## Erlin (ERLIN1), Sus scrofa

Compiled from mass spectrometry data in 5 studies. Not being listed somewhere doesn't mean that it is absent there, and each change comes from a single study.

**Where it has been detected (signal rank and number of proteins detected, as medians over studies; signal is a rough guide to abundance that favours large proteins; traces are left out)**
- granulosa cells — no. 1000 of 4300 (1 study)
- pancreatic ductal organoids — no. 1600 of 8300 (1 study)
- pituitary gland — no. 1600 of 6400 (1 study)
- right atrium — no. 2900 of 5200 (1 study)
- left atrium — no. 2900 of 5200 (1 study)
- pancreas — no. 3500 of 6900 (1 study)